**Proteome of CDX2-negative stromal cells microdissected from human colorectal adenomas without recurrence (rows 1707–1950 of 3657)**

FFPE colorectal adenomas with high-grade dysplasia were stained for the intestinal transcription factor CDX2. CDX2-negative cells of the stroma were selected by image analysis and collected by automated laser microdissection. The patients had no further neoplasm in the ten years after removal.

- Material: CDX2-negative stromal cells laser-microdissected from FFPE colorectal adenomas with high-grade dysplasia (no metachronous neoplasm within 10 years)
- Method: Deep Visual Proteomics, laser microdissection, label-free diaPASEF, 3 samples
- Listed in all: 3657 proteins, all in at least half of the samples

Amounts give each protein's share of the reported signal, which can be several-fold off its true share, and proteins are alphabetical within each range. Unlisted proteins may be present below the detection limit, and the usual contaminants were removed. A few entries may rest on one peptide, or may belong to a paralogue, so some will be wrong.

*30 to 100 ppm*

| Gene | Name |
| --- | --- |
| ACOT13 | Acyl-coenzyme A thioesterase 13 |
| ADAM10 | Disintegrin and metalloproteinase domain-containing protein 10 |
| ADAR | Double-stranded RNA-specific adenosine deaminase |
| ADSL | Adenylosuccinate lyase |
| AGO1 | Protein argonaute-1 |
| AGT | Angiotensinogen |
| AIMP1 | Aminoacyl tRNA synthase complex-interacting multifunctional protein 1 |
| AKAP1 | A-kinase anchor protein 1, mitochondrial |
| ALDH3A2 | Aldehyde dehydrogenase family 3 member A2 |
| ANP32E | Acidic leucine-rich nuclear phosphoprotein 32 family member E |
| AP2A2 | AP-2 complex subunit alpha-2 |
| APCS | Serum amyloid P-component |
| APOC3 | Apolipoprotein C-III |
| ARHGAP45 | Rho GTPase-activating protein 45 |
| ARID1A | AT-rich interactive domain-containing protein 1A |
| ARL1 | ADP-ribosylation factor-like protein 1 |
| ASCC2 | Activating signal cointegrator 1 complex subunit 2 |
| ATAD2B | ATPase family AAA domain-containing protein 2B |
| ATM | Serine-protein kinase ATM |
| ATP1B3 | Sodium/potassium-transporting ATPase subunit beta-3 |
| ATP2B4 | Plasma membrane calcium-transporting ATPase 4 |
| ATP6V1G1 | V-type proton ATPase subunit G 1 |
| AZU1 | Azurocidin |
| BASP1 | Brain acid soluble protein 1 |
| BCAM | Basal cell adhesion molecule |
| BCLAF1 | Bcl-2-associated transcription factor 1 |
| BPNT1 | 3'(2'),5'-bisphosphate nucleotidase 1 |
| BROX | BRO1 domain-containing protein BROX |
| BST2 | Bone marrow stromal antigen 2 |
| C11orf68 | UPF0696 protein C11orf68 |
| C5 | Complement C5 |
| C8G | Complement component C8 gamma chain |
| CAPRIN1 | Caprin-1 |
| CAV1 | Caveolin-1 |
| CCDC124 | Coiled-coil domain-containing protein 124 |
| CEP350 | Centrosome-associated protein 350 |
| CHD4 | Chromodomain-helicase-DNA-binding protein 4 |
| CHMP2A | Charged multivesicular body protein 2a |
| CHMP3 | Charged multivesicular body protein 3 |
| CLCC1 | Chloride channel CLIC-like protein 1 |
| CLDN3 | Claudin-3 |
| CMTM6 | CKLF-like MARVEL transmembrane domain-containing protein 6 |
| CNPY3 | Protein canopy homolog 3 |
| COASY | Bifunctional coenzyme A synthase |
| COQ8A | Atypical kinase COQ8A, mitochondrial |
| CPS1 | Carbamoyl-phosphate synthase [ammonia], mitochondrial |
| CPSF1 | Cleavage and polyadenylation specificity factor subunit 1 |
| CPT2 | Carnitine O-palmitoyltransferase 2, mitochondrial |
| CRK | Adapter molecule crk |
| CRKL | Crk-like protein |
| CRYL1 | Lambda-crystallin homolog |
| CSDE1 | Cold shock domain-containing protein E1 |
| CSNK2B | Casein kinase II subunit beta |
| CSTF2T | Cleavage stimulation factor subunit 2 tau variant |
| DBT | Lipoamide acyltransferase component of branched-chain alpha-keto acid dehydrogenase complex, mitochondrial |
| DDX39B | RNA helicase |
| DERL3 | Derlin-3 |
| DHRS4L1 | Putative dehydrogenase/reductase SDR family member 4-like 1 |
| DMTN | Dematin |
| DNASE2 | Deoxyribonuclease-2-alpha |
| DNPH1 | 5-hydroxymethyl-dUMP N-hydrolase |
| DRAP1 | Dr1-associated corepressor |
| DRG1 | Developmentally-regulated GTP-binding protein 1 |
| ECPAS | Proteasome adapter and scaffold protein ECM29 |
| EEF1E1 | Eukaryotic translation elongation factor 1 epsilon-1 |
| EFEMP2 | EGF-containing fibulin-like extracellular matrix protein 2 |
| EFTUD2 | 116 kDa U5 small nuclear ribonucleoprotein component |
| EIF4G2 | Eukaryotic translation initiation factor 4 gamma 2 |
| EIF5B |  |
| EMC6 | ER membrane protein complex subunit 6 |
| EPB41 | Protein 4.1 |
| EPHX2 | Bifunctional epoxide hydrolase 2 |
| ESYT2 | Extended synaptotagmin-2 |
| EVL | Ena/VASP-like protein |
| EXOSC4 | Exosome complex component RRP41 |
| F2 | Prothrombin |
| F9 | Coagulation factor IX |
| FAF2 | FAS-associated factor 2 |
| FBLN1 | Fibulin-1 |
| FBLN2 | Fibulin-2 |
| FKBP4 | Peptidyl-prolyl cis-trans isomerase FKBP4 |
| FUCA1 | Tissue alpha-L-fucosidase |
| GADD45GIP1 | Large ribosomal subunit protein mL64 |
| GAK | Cyclin-G-associated kinase |
| GAPVD1 | GTPase-activating protein and VPS9 domain-containing protein 1 |
| GGT5 | Glutathione hydrolase 5 proenzyme |
| GHITM | Growth hormone-inducible transmembrane protein |
| GMFG | Glia maturation factor gamma |
| GNAQ | Guanine nucleotide-binding protein G(q) subunit alpha |
| GPS1 | COP9 signalosome complex subunit 1 |
| GSDMD | Gasdermin D |
| GSK3B | Glycogen synthase kinase-3 beta |
| GTF2F1 | General transcription factor IIF subunit 1 |
| H1-2 | Histone H1.2 |
| H7BYZ3 | EF-hand domain-containing protein |
| HBE1 | Hemoglobin subunit epsilon |
| HBG1 | Hemoglobin subunit gamma-1 |
| HIBADH | 3-hydroxyisobutyrate dehydrogenase, mitochondrial |
| HIBCH | 3-hydroxyisobutyryl-CoA hydrolase, mitochondrial |
| HINT2 | Adenosine 5'-monophosphoramidase HINT2 |
| HSDL2 | Hydroxysteroid dehydrogenase-like protein 2 |
| HSPBP1 | Hsp70-binding protein 1 |
| IFI35 | Interferon-induced 35 kDa protein |
| IL4I1 | L-amino-acid oxidase |
| IRF2BP2 | Interferon regulatory factor 2-binding protein 2 |
| ITGA1 | Integrin alpha-1 |
| ITGAV | Integrin alpha-V |
| KIAA1217 | Sickle tail protein homolog |
| KIF2A | Kinesin-like protein KIF2A |
| KLC4 | Kinesin light chain 4 |
| KTN1 | Kinectin |
| LACTB | Serine beta-lactamase-like protein LACTB, mitochondrial |
| LAMA4 | Laminin subunit alpha-4 |
| LAMC2 | Laminin subunit gamma-2 |
| LARS2 | Leucine--tRNA ligase, mitochondrial |
| LETM1 | Mitochondrial proton/calcium exchanger protein |
| LGALS3BP | Galectin-3-binding protein |
| LIG1 | DNA ligase 1 |
| LLGL2 | LLGL scribble cell polarity complex component 2 |
| LRG1 | Leucine-rich alpha-2-glycoprotein |
| LRRFIP1 | Leucine-rich repeat flightless-interacting protein 1 |
| LTBP2 | Latent-transforming growth factor beta-binding protein 2 |
| LUC7L2 | LUC7 like 2, pre-mRNA splicing factor |
| LXN | Latexin |
| MAD1L1 | Mitotic spindle assembly checkpoint protein MAD1 |
| MAN2B1 | Lysosomal alpha-mannosidase |
| MFAP4 | Microfibril-associated glycoprotein 4 |
| MGAT1 | Alpha-1,3-mannosyl-glycoprotein 2-beta-N-acetylglucosaminyltransferase |
| MRI1 | Methylthioribose-1-phosphate isomerase |
| MRPL19 | Large ribosomal subunit protein bL19m |
| MRPL9 | Large ribosomal subunit protein bL9m |
| MRPS28 | Mitochondrial ribosomal protein S28 |
| MSH6 | DNA mismatch repair protein Msh6 |
| MTPN | Myotrophin |
| MUC2 | Mucin 2, oligomeric mucus/gel-forming |
| MVD | Diphosphomevalonate decarboxylase |
| MYO1B | Unconventional myosin-Ib |
| MYO6 | Unconventional myosin-VI |
| NAAA | N-acylethanolamine-hydrolyzing acid amidase |
| NAGA | Alpha-N-acetylgalactosaminidase |
| NAP1L1 | Nucleosome assembly protein 1 like 1 |
| NBN | Nibrin |
| NCF1 | Neutrophil cytosol factor 1 |
| NCF4 | Neutrophil cytosol factor 4 |
| NDRG2 | Protein NDRG2 |
| NDUFA2 | NADH dehydrogenase [ubiquinone] 1 alpha subcomplex subunit 2 |
| NECAP2 | Adaptin ear-binding coat-associated protein 2 |
| NEDD4 | E3 ubiquitin-protein ligase NEDD4 |
| NELFB | Negative elongation factor B |
| NFKB2 | Nuclear factor NF-kappa-B p100 subunit |
| NIT1 | Deaminated glutathione amidase |
| NME3 | Nucleoside diphosphate kinase |
| NMES1 | Normal mucosa of esophagus-specific gene 1 protein |
| NUDT16 | U8 snoRNA-decapping enzyme |
| NUMB | Protein numb homolog |
| NUP98 | Nuclear pore complex protein Nup98-Nup96 |
| OAS3 | 2'-5'-oligoadenylate synthase 3 |
| OAT | Ornithine aminotransferase, mitochondrial |
| OSBP | Oxysterol-binding protein 1 |
| OSGEP | tRNA N6-adenosine threonylcarbamoyltransferase |
| PADI4 | Protein-arginine deiminase type-4 |
| PCYT1A | choline-phosphate cytidylyltransferase |
| PDE12 | 2',5'-phosphodiesterase 12 |
| PDLIM4 | PDZ and LIM domain protein 4 |
| PEF1 | Peflin |
| PFKFB2 | 6-phosphofructo-2-kinase/fructose-2,6-bisphosphatase 2 |
| PGM5 | Phosphoglucomutase-like protein 5 |
| PKP2 | Plakophilin-2 |
| PLG | Plasminogen |
| PLXNB2 | Plexin-B2 |
| PMPCA | Mitochondrial-processing peptidase subunit alpha |
| PMPCB | Mitochondrial-processing peptidase subunit beta |
| PNKP | Polynucleotide kinase 3'-phosphatase |
| POR | NADPH--hemoprotein reductase |
| PPCS | Phosphopantothenate--cysteine ligase |
| PPIL1 | Peptidyl-prolyl cis-trans isomerase-like 1 |
| PPM1G | Protein phosphatase 1G |
| PROCR | Endothelial protein C receptor |
| PRPF19 | Pre-mRNA-processing factor 19 |
| PRPF6 | Pre-mRNA-processing factor 6 |
| PTBP3 | Polypyrimidine tract-binding protein 3 |
| PUS1 | Pseudouridylate synthase 1 homolog |
| PYM1 | Partner of Y14 and mago |
| QDPR | Dihydropteridine reductase |
| RASAL3 | RAS protein activator like-3 |
| RAVER1 | Ribonucleoprotein PTB-binding 1 |
| RBBP7 | Histone-binding protein RBBP7 |
| RBM15 | RNA-binding protein 15 |
| RDH13 | Retinol dehydrogenase 13 |
| RELA | Transcription factor p65 |
| RGS10 | Regulator of G-protein signaling 10 |
| RNASET2 | Ribonuclease T2 |
| RPA1 | Replication protein A 70 kDa DNA-binding subunit |
| RPL21 | Large ribosomal subunit protein eL21 |
| RPL36 | Large ribosomal subunit protein eL36 |
| RPS20 | Small ribosomal subunit protein uS10 |
| RRP1 | Ribosomal RNA processing protein 1 homolog A |
| RUSF1 | RUS family member 1 |
| S100A13 | Protein S100-A13 |
| SAE1 | SUMO-activating enzyme subunit 1 |
| SEC23IP | SEC23-interacting protein |
| SH3PXD2B | SH3 and PX domain-containing protein 2B |
| SLC17A5 | Sialin |
| SLC30A7 | Zinc transporter 7 |
| SLC3A2 | Amino acid transporter heavy chain SLC3A2 |
| SNAP23 | Synaptosomal-associated protein 23 |
| SNAPIN | SNARE-associated protein Snapin |
| SNRPA | U1 small nuclear ribonucleoprotein A |
| SOD1 | Superoxide dismutase [Cu-Zn] |
| ST13 | Hsc70-interacting protein |
| STAG2 | Cohesin subunit SA-2 |
| STRBP | Spermatid perinuclear RNA-binding protein |
| STX11 | Syntaxin-11 |
| SYNM | Synemin |
| TBCB | Tubulin-folding cofactor B |
| TBRG4 | FAST kinase domain-containing protein 4 |
| THEM6 | Protein THEM6 |
| THSD4 | Thrombospondin type-1 domain-containing protein 4 |
| TIMM13 | Mitochondrial import inner membrane translocase subunit Tim13 |
| TIMM9 | Mitochondrial import inner membrane translocase subunit Tim9 |
| TINAGL1 | Tubulointerstitial nephritis antigen-like |
| TKFC | Triokinase/FMN cyclase |
| TM9SF2 | Transmembrane 9 superfamily member 2 |
| TMEM205 | Transmembrane protein 205 |
| TMOD3 | Tropomodulin-3 |
| TMSB10 | Thymosin beta-10 |
| TNS1 | Tensin-1 |
| TOM1L2 | TOM1-like protein 2 |
| TOMM70 | Mitochondrial import receptor subunit TOM70 |
| TRA2B | Transformer-2 protein homolog beta |
| TRADD | Tumor necrosis factor receptor type 1-associated DEATH domain protein |
| TUBG1 | Tubulin gamma-1 chain |
| TUT1 | Speckle targeted PIP5K1A-regulated poly(A) polymerase |
| UBE2K | Ubiquitin-conjugating enzyme E2 K |
| UBLCP1 | Ubiquitin-like domain-containing CTD phosphatase 1 |
| UNC13D | Protein unc-13 homolog D |
| UQCRQ | Cytochrome b-c1 complex subunit 8 |
| USP9X | Ubiquitin carboxyl-terminal hydrolase 9X |
| VAC14 | Protein VAC14 homolog |
| VPS13C | Intermembrane lipid transfer protein VPS13C |
| VPS28 | Vacuolar protein sorting-associated protein 28 homolog |
| VWF | von Willebrand factor |
| YKT6 | Synaptobrevin homolog YKT6 |
| ZC3H4 | Zinc finger CCCH domain-containing protein 4 |